Dmel\CG5555 – BRCA1-associated protein, Drosophila melanogaster

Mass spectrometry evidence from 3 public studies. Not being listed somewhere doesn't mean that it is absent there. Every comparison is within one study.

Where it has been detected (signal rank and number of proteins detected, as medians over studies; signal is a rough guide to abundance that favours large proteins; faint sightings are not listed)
- testis: #3100 of 5700 (1 study)
- prepupa: #4500 of 6900 (1 study)

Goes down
- dissected guts of adult male Drosophila melanogaster | P. entomophila infection (16 h) vs uninfected | 1.7-fold (n=5)